**Danio rerio acadm – Medium-chain specific acyl-CoA dehydrogenase, mitochondrial [A2CG95]**

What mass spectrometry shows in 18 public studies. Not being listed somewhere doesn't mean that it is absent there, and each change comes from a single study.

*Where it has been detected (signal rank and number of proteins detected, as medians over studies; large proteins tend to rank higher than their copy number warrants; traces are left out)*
- ventricle  no. 130 of 5000 (1 study)
- liver  no. 100 of 3000 (2 studies, 75 to 130)
- atrium  no. 170 of 5300 (1 study)
- embryo  no. 200 of 2700 (2 studies, 130 to 280)
- gut  no. 89 of 480 (1 study)
- heart  no. 200 of 1200 (1 study)
- endothelial cells  no. 270 of 2000 (1 study)
- PAC2 cells  no. 530 of 6400 (1 study)
- heart atrium  no. 190 of 830 (1 study)
- testis  no. 240 of 1100 (1 study)
- heart ventricle  no. 160 of 440 (1 study)
- larval trunk  no. 800 of 5700 (1 study)
- sperm  no. 810 of 4700 (1 study)
- gastrointestinal tract  no. 510 of 1700 (1 study)
- larva  no. 540 of 1300 (1 study)
- tectum and habenula  no. 440 of 720 (1 study)
- eye  no. 1400 of 2700 (1 study)

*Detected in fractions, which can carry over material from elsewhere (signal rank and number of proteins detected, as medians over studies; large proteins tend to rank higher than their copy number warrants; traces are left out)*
- skeletal muscle, mitochondria  no. 260 of 1100 (1 study)

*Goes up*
- zebrafish PAC2 embryonic cell line cultured cells; day 28 (late stationary phase) vs day 4 (early exponential phase): 1.9-fold (n=3)
- zebrafish PAC2 embryonic cell line cultured cells; day 18 (early stationary phase) vs day 7 (mid-exponential phase): 1.6-fold (n=3)